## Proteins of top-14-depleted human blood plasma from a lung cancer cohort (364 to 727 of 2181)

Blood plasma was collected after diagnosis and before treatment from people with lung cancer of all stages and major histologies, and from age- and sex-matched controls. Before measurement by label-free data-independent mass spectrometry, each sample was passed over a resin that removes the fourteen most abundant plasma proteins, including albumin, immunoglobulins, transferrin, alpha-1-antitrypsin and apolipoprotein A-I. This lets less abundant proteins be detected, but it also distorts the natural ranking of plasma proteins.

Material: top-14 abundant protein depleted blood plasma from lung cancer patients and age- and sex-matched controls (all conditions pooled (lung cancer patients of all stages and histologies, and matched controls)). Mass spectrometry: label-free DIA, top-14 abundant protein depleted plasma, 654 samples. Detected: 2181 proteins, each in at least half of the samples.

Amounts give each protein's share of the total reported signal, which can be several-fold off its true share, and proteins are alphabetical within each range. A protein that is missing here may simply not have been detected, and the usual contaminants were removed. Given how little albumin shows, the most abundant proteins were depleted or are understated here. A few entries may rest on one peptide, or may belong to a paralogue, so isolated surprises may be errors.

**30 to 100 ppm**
gene	name
A0A0J9YY99	Ig-like domain-containing protein
ABI3BP	Target of Nesh-SH3
ACE	Angiotensin-converting enzyme
ACE2	Angiotensin-converting enzyme 2
ACLY	ATP-citrate synthase
ACTA1	Actin, alpha skeletal muscle
AHNAK	Neuroblast differentiation-associated protein AHNAK
AHRR	Aryl hydrocarbon receptor repressor
ALCAM	CD166 antigen
ALDOA	Fructose-bisphosphate aldolase A
ALDOB	Fructose-bisphosphate aldolase B
ALG12	Dol-P-Man:Man(7)GlcNAc(2)-PP-Dol alpha-1,6-mannosyltransferase
ANK3	Ankyrin-3
ANKRD34A	Ankyrin repeat domain-containing protein 34A
AOC3	Amine oxidase [copper-containing] 3
APOL3	Apolipoprotein L3
ARHGAP29	Rho GTPase-activating protein 29
ARHGEF17	Rho guanine nucleotide exchange factor 17
ARID1B	AT-rich interactive domain-containing protein 1B
ARID2	AT-rich interactive domain-containing protein 2
ATP2B2	Plasma membrane calcium-transporting ATPase 2
BAZ1B	Tyrosine-protein kinase BAZ1B
BHMT2	S-methylmethionine--homocysteine S-methyltransferase BHMT2
BLTP2	Bridge-like lipid transfer protein family member 2
BLVRB	Flavin reductase (NADPH)
BOD1L1	Biorientation of chromosomes in cell division protein 1-like 1
BST1	ADP-ribosyl cyclase/cyclic ADP-ribose hydrolase 2
C10orf90	(E2-independent) E3 ubiquitin-conjugating enzyme FATS
CAPN8	Calpain-8
CAPS	Calcyphosin
CAPS2	Calcyphosin-2
CAT	Catalase
CBLN2	Cerebellin-2
CCDC138	Coiled-coil domain-containing protein 138
CCDC154	Coiled-coil domain-containing protein 154
CCDC158	Coiled-coil domain-containing protein 158
CCDC33	Coiled-coil domain-containing protein 33
CCDC57	Coiled-coil domain-containing protein 57
CD93	Complement component C1q receptor
CDC5L	Cell division cycle 5-like protein
CDH1	Cadherin-1
CDH13	Cadherin-13
CEACAM5	Cell adhesion molecule CEACAM5
CEP250	Centrosome-associated protein CEP250
CETP	Cholesteryl ester transfer protein
CFD	Complement factor D
CHD6	Chromodomain-helicase-DNA-binding protein 6
CHL1	Neural cell adhesion molecule L1-like protein
CLEC3B	Tetranectin
COL1A2	Collagen alpha-2(I) chain
COL4A2	Collagen alpha-2(IV) chain
COLEC10	Collectin-10
CRTAC1	Cartilage acidic protein 1
CRYBB2	Beta-crystallin B2
CSF1R	Macrophage colony-stimulating factor 1 receptor
CTSD	Cathepsin D
CUX1	Homeobox protein cut-like 1
CYP2S1	Cytochrome P450 2S1
DCAF13	DDB1- and CUL4-associated factor 13
DCHS2	Protocadherin-23
DNMT3A	DNA (cytosine-5)-methyltransferase 3A
DSG2	Desmoglein-2
DSN1	Kinetochore-associated protein DSN1 homolog
DYTN	Dystrotelin
E2F7	Transcription factor E2F7
EEF1A1/EEF1A1P5	Elongation factor 1-alpha 1
EIF3G	Eukaryotic translation initiation factor 3 subunit G
ENPP2	Autotaxin
ERC1	ELKS/Rab6-interacting/CAST family member 1
EXT2	Exostosin-2
F7	Coagulation factor VII
FAM90A2P	Putative protein FAM90A2P
FANCL	E3 ubiquitin-protein ligase FANCL
FASTK	Fas-activated serine/threonine kinase
FAT2	Protocadherin Fat 2
FBLN5	Fibulin-5
FBXO10	F-box only protein 10
FCGR3A	Low affinity immunoglobulin gamma Fc region receptor III-A
FGL1	Fibrinogen-like protein 1
FITM1	Fat storage-inducing transmembrane protein 1
FNDC1	Fibronectin type III domain-containing protein 1
FOXD2/FOXD4/FOXL1/…	Forkhead box protein D2
FUCA2	Plasma alpha-L-fucosidase
GBP4	Guanylate-binding protein 4
GIGYF1	GRB10-interacting GYF protein 1
GMPS	GMP synthase [glutamine-hydrolyzing]
GOLPH3	Golgi phosphoprotein 3
GPC6	Glypican-6
GRM5	Metabotropic glutamate receptor 5
GSTM5	Glutathione S-transferase Mu 5
GSTO1	Glutathione S-transferase omega-1
HEG1	Protein HEG homolog 1
HERC4	Probable E3 ubiquitin-protein ligase HERC4
HES5	Transcription factor HES-5
HHAT	Protein-cysteine N-palmitoyltransferase HHAT
HIRA	Protein HIRA
HLA-C	HLA class I histocompatibility antigen, C alpha chain
HNF4A	Hepatocyte nuclear factor 4-alpha
HYOU1	Hypoxia up-regulated protein 1
ICAM1	Intercellular adhesion molecule 1
ICOSLG	ICOS ligand
IDH2	Isocitrate dehydrogenase [NADP], mitochondrial
IGF2	Insulin-like growth factor 2
IGHV3-73	Immunoglobulin heavy variable 3-73
IGHV3-74	Immunoglobulin heavy variable 3-74
IGHV3OR16-9	Immunoglobulin heavy variable 3/OR16-9 (non-functional)
IGHV4-34	Immunoglobulin heavy variable 4-34
IGKV2D-24/IGKV2-24	Probable non-functional immunoglobulin kappa variable 2D-24
IGKV3-20	Immunoglobulin kappa variable 3-20
IGKV3D-20	Immunoglobulin kappa variable 3D-20
IGLV1-47	Immunoglobulin lambda variable 1-47
IL6ST	Interleukin-6 receptor subunit beta
IMMT	MICOS complex subunit MIC60
INHBC	Inhibin beta C chain
INPP4B	Inositol polyphosphate 4-phosphatase type II
IREB2	Iron-responsive element-binding protein 2
ISLR	Immunoglobulin superfamily containing leucine-rich repeat protein
ITGB1	Integrin beta-1
KCNS1	Delayed-rectifier potassium channel regulatory subunit KCNS1
KIAA0825	Uncharacterized protein KIAA0825
KRT7	Keratin, type II cytoskeletal 7
KYAT3	Kynurenine--oxoglutarate transaminase 3
LAMA1	Laminin subunit alpha-1
LCN2	Neutrophil gelatinase-associated lipocalin
LDHA	L-lactate dehydrogenase A chain
LEPR	Leptin receptor
LILRB1	Leukocyte immunoglobulin-like receptor subfamily B member 1
LINC02694	Putative uncharacterized protein encoded by LINC02694
LRGUK	Leucine-rich repeat and guanylate kinase domain-containing protein
LRP1	Prolow-density lipoprotein receptor-related protein 1
LRRD1	Leucine-rich repeat and death domain-containing protein 1
LYZ	Lysozyme C
MACIR	Macrophage immunometabolism regulator
MAN1A1	Mannosyl-oligosaccharide 1,2-alpha-mannosidase IA
MARCKS	Myristoylated alanine-rich C-kinase substrate
MCAM	Cell surface glycoprotein MUC18
MFAP4	Microfibril-associated glycoprotein 4
MGAT4C	Alpha-1,3-mannosyl-glycoprotein 4-beta-N-acetylglucosaminyltransferase C
MINPP1	Multiple inositol polyphosphate phosphatase 1
MKNK1	MAP kinase-interacting serine/threonine-protein kinase 1
MMRN1	Multimerin-1
MMRN2	Multimerin-2
MSH6	DNA mismatch repair protein Msh6
MUC3A/MUC3B	Mucin-3A
MUCL1	Mucin-like protein 1
MVB12A	Multivesicular body subunit 12A
MYO5B	Unconventional myosin-Vb
MYO5C	Unconventional myosin-Vc
NBEAL2	Neurobeachin-like protein 2
NDUFV2	NADH dehydrogenase [ubiquinone] flavoprotein 2, mitochondrial
NRBP2	Nuclear receptor-binding protein 2
NRP1	Neuropilin-1
NTMT1	N-terminal Xaa-Pro-Lys N-methyltransferase 1
NTRK2	BDNF/NT-3 growth factors receptor
NUP214	Nuclear pore complex protein Nup214
OS9	Protein OS-9
P2RX5	P2X purinoceptor 5
PARVB	Beta-parvin
PCK1	Phosphoenolpyruvate carboxykinase, cytosolic [GTP]
PCSK9	Proprotein convertase subtilisin/kexin type 9
PDS5B	Sister chromatid cohesion protein PDS5 homolog B
PFN1	Profilin-1
PHB2	Prohibitin-2
PLA2G7	Platelet-activating factor acetylhydrolase
PLEKHH2	Pleckstrin homology domain-containing family H member 2
PODXL	Podocalyxin
POLA1	DNA polymerase alpha catalytic subunit
PPBP	Platelet basic protein
PPIA	Peptidyl-prolyl cis-trans isomerase A
PRG2	Bone marrow proteoglycan
PRKG2	cGMP-dependent protein kinase 2
PRPF3	U4/U6 small nuclear ribonucleoprotein Prp3
PRPH2	Peripherin-2
PRRC2C	Protein PRRC2C
PTPRG	Receptor-type tyrosine-protein phosphatase gamma
PTPRJ	Receptor-type tyrosine-protein phosphatase eta
PUS7L	Pseudouridylate synthase PUS7L
PVR	Poliovirus receptor
QSOX1	Sulfhydryl oxidase 1
RAB43	Ras-related protein Rab-43
RAB7A	Ras-related protein Rab-7a
RAI14	Ankycorbin
RNASE1	Ribonuclease pancreatic
RNASE4	Ribonuclease 4
ROBO4	Roundabout homolog 4
RPS6KC1	Ribosomal protein S6 kinase delta-1
S100A9	Protein S100-A9
SAA2	Serum amyloid A-2 protein
SAMD4B	Protein Smaug homolog 2
SCIN	Scinderin
SCN3A	Sodium channel protein type 3 subunit alpha
SH3BP2	SH3 domain-binding protein 2
SLC22A8	Organic anion transporter 3
SLC38A10	Solute carrier family 38 member 10
SLC43A2	Large neutral amino acids transporter small subunit 4
SLC4A5/SLC4A4	Electrogenic sodium bicarbonate cotransporter 4
SLFN11	Schlafen family member 11
SMC1B	Structural maintenance of chromosomes protein 1B
SND1	Staphylococcal nuclease domain-containing protein 1
SOD3	Extracellular superoxide dismutase [Cu-Zn]
SPTBN5	Spectrin beta chain, non-erythrocytic 5
SPTLC2/SPTLC3	Serine palmitoyltransferase 2
SRP54	Signal recognition particle subunit SRP54
ST6GALNAC1	Alpha-N-acetylgalactosaminide alpha-2,6-sialyltransferase 1
SUN5	SUN domain-containing protein 5
SYCE1L	Synaptonemal complex central element protein 1-like
SYDE2	Rho GTPase-activating protein SYDE2
TATDN1	Deoxyribonuclease TATDN1
TENM3	Teneurin-3
THBS1	Thrombospondin-1
TIMP1	Metalloproteinase inhibitor 1
TK2	Thymidine kinase 2, mitochondrial
TM2D3	TM2 domain-containing protein 3
TMOD2	Tropomodulin-2
TMTC1	Protein O-mannosyl-transferase TMTC1
TNC	Tenascin
TNXA	Putative tenascin-XA
TNXB	Tenascin-X
TPST1	Protein-tyrosine sulfotransferase 1
TRDN	Triadin
TTC21A	Tetratricopeptide repeat protein 21A
TWSG1	Twisted gastrulation protein homolog 1
UBN2	Ubinuclein-2
UNC80	Protein unc-80 homolog
UPF2	Regulator of nonsense transcripts 2
UPF3B	Regulator of nonsense transcripts 3B
USP11	Ubiquitin carboxyl-terminal hydrolase 11
USP8	Ubiquitin carboxyl-terminal hydrolase 8
VNN1	Pantetheinase
VPS13A	Intermembrane lipid transfer protein VPS13A
VPS13C	Intermembrane lipid transfer protein VPS13C
ZGRF1	5'-3' DNA helicase ZGRF1

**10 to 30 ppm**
gene	protein name
ABCC2	ATP-binding cassette sub-family C member 2
ACTN3	Alpha-actinin-3
ADAMTS13	A disintegrin and metalloproteinase with thrombospondin motifs 13
ADH1A	Alcohol dehydrogenase 1A
AFF3	AF4/FMR2 family member 3
AKAP13	A-kinase anchor protein 13
ALDOC	Fructose-bisphosphate aldolase C
ANXA6	Annexin A6
ART3	Ecto-ADP-ribosyltransferase 3
ART5	Ecto-ADP-ribosyltransferase 5
AXL	Tyrosine-protein kinase receptor UFO
B3GNT2	N-acetyllactosaminide beta-1,3-N-acetylglucosaminyltransferase 2
B4GAT1	Beta-1,4-glucuronyltransferase 1
BAIAP2L1	BAR/IMD domain-containing adapter protein 2-like 1
BLTP3A	Bridge-like lipid transfer protein family member 3A
BTBD7	BTB/POZ domain-containing protein 7
CALR	Calreticulin
CCL14	C-C motif chemokine 14
CD109	CD109 antigen
CD4	T-cell surface glycoprotein CD4
CD84	SLAM family member 5
CHD8	Chromodomain-helicase-DNA-binding protein 8
CHP2	Calcineurin B homologous protein 2
CLLU1-AS1	Putative uncharacterized protein CLLU1-AS1
CNTN1	Contactin-1
COL6A1	Collagen alpha-1(VI) chain
CPQ	Carboxypeptidase Q
CS	Citrate synthase, mitochondrial
CST6	Cystatin-M
CT45A8/CT45A9/CT45A2	Cancer/testis antigen family 45 member A8
CTSB	Cathepsin B
CTSF	Cathepsin F
CTSZ	Cathepsin Z
DNAAF5	Dynein axonemal assembly factor 5
DNAI3	Dynein axonemal intermediate chain 3
DPEP2	Dipeptidase 2
DPP4	Dipeptidyl peptidase 4
DSCAM	Cell adhesion molecule DSCAM
FAH	Fumarylacetoacetase
FAM76B	Protein FAM76B
FCGR2A	Low affinity immunoglobulin gamma Fc region receptor II-a
FEN1	Flap endonuclease 1
FLT4	Vascular endothelial growth factor receptor 3
FMN2	Formin-2
FREM2	FRAS1-related extracellular matrix protein 2
GOT1	Aspartate aminotransferase, cytoplasmic
GRIN1	Glutamate receptor ionotropic, NMDA 1
GSR	Glutathione reductase, mitochondrial
H6PD	GDH/6PGL endoplasmic bifunctional protein
HHLA1	HERV-H LTR-associating protein 1
HPR	Haptoglobin-related protein
HSP90B1	Endoplasmin
HSPG2	Basement membrane-specific heparan sulfate proteoglycan core protein
ICAM3	Intercellular adhesion molecule 3
IGF2R	Cation-independent mannose-6-phosphate receptor
IGHV3-9	Immunoglobulin heavy variable 3-9
IGHV3OR16-13	Immunoglobulin heavy variable 3/OR16-13 (non-functional)
IGHV6-1	Immunoglobulin heavy variable 6-1
IGKV1-5	Immunoglobulin kappa variable 1-5
IHH	Indian hedgehog protein
IKBKB	Inhibitor of nuclear factor kappa-B kinase subunit beta
INPP5F	Phosphatidylinositide phosphatase SAC2
ITGA7	Integrin alpha-7
ITPR2	Inositol 1,4,5-trisphosphate-gated calcium channel ITPR2
KAT6B	Histone acetyltransferase KAT6B
KIT	Mast/stem cell growth factor receptor Kit
KLHL15	Kelch-like protein 15
LAMB1	Laminin subunit beta-1
LILRA3	Leukocyte immunoglobulin-like receptor subfamily A member 3
LTA4H	Leukotriene A-4 hydrolase
MAN2A1	Alpha-mannosidase 2
MAP2K7	Dual specificity mitogen-activated protein kinase kinase 7
MAP3K1	Mitogen-activated protein kinase kinase kinase 1
MAP6	Microtubule-associated protein 6
MEGF8	Multiple epidermal growth factor-like domains protein 8
MOCOS	Molybdenum cofactor sulfurase
MRPL51	Large ribosomal subunit protein mL51
MRPS12	Small ribosomal subunit protein uS12m
MTPAP	Poly(A) RNA polymerase, mitochondrial
MYCL	Protein L-Myc
MYO7B	Unconventional myosin-VIIb
NACA	Nascent polypeptide-associated complex subunit alpha, muscle-specific form
NAGA	Alpha-N-acetylgalactosaminidase
NBEAL1	Neurobeachin-like protein 1
OAF	Out at first protein homolog
OGN	Mimecan
OIT3	Oncoprotein-induced transcript 3 protein
OSMR	Oncostatin-M-specific receptor subunit beta
PAN2	PAN2-PAN3 deadenylation complex catalytic subunit PAN2
PANK4	4'-phosphopantetheine phosphatase
PAPOLA	Poly(A) polymerase alpha
PDCD10	Programmed cell death protein 10
PGD	6-phosphogluconate dehydrogenase, decarboxylating
PIK3IP1	Phosphoinositide-3-kinase-interacting protein 1
PLXDC2	Plexin domain-containing protein 2
PLXNB1	Plexin-B1
PMS2P2	Putative postmeiotic segregation increased 2-like protein 2
PON3	Serum paraoxonase/lactonase 3
POTEE	POTE ankyrin domain family member E
PRORP	Mitochondrial ribonuclease P catalytic subunit
PTPN4	Tyrosine-protein phosphatase non-receptor type 4
PYCR3	Pyrroline-5-carboxylate reductase 3
RANBP2	E3 SUMO-protein ligase RanBP2
RAPGEF1	Rap guanine nucleotide exchange factor 1
RASAL3	RAS protein activator like-3
RDH8	Retinol dehydrogenase 8
RNF123	E3 ubiquitin-protein ligase RNF123
RPL23	Large ribosomal subunit protein uL14
S100A6	Protein S100-A6
SEMA4B	Semaphorin-4B
SH2D4A	SH2 domain-containing protein 4A
SKIC2	Superkiller complex protein 2
SLA2	Src-like-adapter 2
SLC3A2	Amino acid transporter heavy chain SLC3A2
SMC2	Structural maintenance of chromosomes protein 2
SPICE1	Spindle and centriole-associated protein 1
SPP2	Secreted phosphoprotein 24
SUSD5	Sushi domain-containing protein 5
TAF1/TAF1L	Transcription initiation factor TFIID subunit 1
TCHH	Trichohyalin
TMSB4X	Thymosin beta-4
TPI1	Triosephosphate isomerase
TTC21B	Tetratricopeptide repeat protein 21B
TXN	Thioredoxin
TXNDC15	Thioredoxin domain-containing protein 15
XRCC5	X-ray repair cross-complementing protein 5
YWHAB	14-3-3 protein beta/alpha
ZC4H2	Zinc finger C4H2 domain-containing protein
ZMYND15	Zinc finger MYND domain-containing protein 15
ZNF287	Zinc finger protein 287
ZNF655	Zinc finger protein 655
ZNF746	Zinc finger protein 746